# Outer membrane protein OprG (oprG) in Pseudomonas aeruginosa

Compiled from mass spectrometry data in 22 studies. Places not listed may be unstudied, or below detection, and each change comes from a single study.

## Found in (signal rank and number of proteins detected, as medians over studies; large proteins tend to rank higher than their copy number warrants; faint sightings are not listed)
intracellular in epithelial cells (Pseudomonas aeruginosa with Homo sapiens); no. 68 of 4200 (1 study)
cultured cells; no. 90 of 2800 (15 studies, middle half 52 to 220)
cultured cells (Pseudomonas aeruginosa with Pseudomonas phage WCHPA-P1); no. 670 of 3400 (1 study)
pellicle biofilm; no. 580 of 1800 (1 study)
cultured cells (Pseudomonas aeruginosa with Pseudomonas phage phiKZ); no. 770 of 3000 (2 studies, 230 to 1300)

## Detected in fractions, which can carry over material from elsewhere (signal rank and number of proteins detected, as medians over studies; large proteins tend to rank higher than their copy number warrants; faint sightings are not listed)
cultured cells, membranes; no. 9 of 430 (1 study)
cultured cells, extracellular vesicles; no. 58 of 1500 (2 studies, 28 to 87)
cultured cells, culture medium; no. 90 of 330 (2 studies, 9 to 170)

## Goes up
SsoPox W263I lactonase vs inactive SsoPox 5A8 [Pseudomonas aeruginosa PA14 cultures]: 3.1-fold (n=4)
GcL lactonase vs inactive SsoPox 5A8 [Pseudomonas aeruginosa PA14 cultures]: 4.6-fold (n=4)
SsoPox W263I plus GcL lactonases vs inactive SsoPox 5A8 [Pseudomonas aeruginosa PA14 cultures]: 3.4-fold (n=4)
hydrogen peroxide (2 h) vs untreated 2 h control [Pseudomonas aeruginosa clinical isolate LESB58 grown in cation-adjusted Mueller-Hinton broth]: 1.6-fold (n=4)
carbenicillin (4 h) vs untreated 4 h control [Pseudomonas aeruginosa clinical isolate LESB58 grown in cation-adjusted Mueller-Hinton broth]: 1.5-fold (n=4)
hydrogen peroxide (2 h) vs untreated 2 h control [Pseudomonas aeruginosa clinical isolate LESlike1 grown in cation-adjusted Mueller-Hinton broth]: 1.5-fold (n=4)

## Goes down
oxaborole-resistant mutant 5 vs wild type [Pseudomonas aeruginosa cultured in LB medium to early stationary phase]: 1.9-fold (n=4)
oxaborole-resistant mutant 7 vs wild type [Pseudomonas aeruginosa cultured in LB medium to early stationary phase]: 2.2-fold (n=4)
oxaborole-resistant mutant 11 vs wild type [Pseudomonas aeruginosa cultured in LB medium to early stationary phase]: 1.8-fold (n=4)
nutrient-replete growth vs 48 h nitrogen starvation [Pseudomonas aeruginosa UCBPP-PA14 cells in MOPS minimal medium]: 19-fold (n=4)

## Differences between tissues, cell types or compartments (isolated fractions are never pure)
polyphosphate granule-enriched pellet vs whole cell lysate [Pseudomonas aeruginosa UCBPP-PA14 cells grown in minimal medium]: quantified only in Whole lysate (n=2)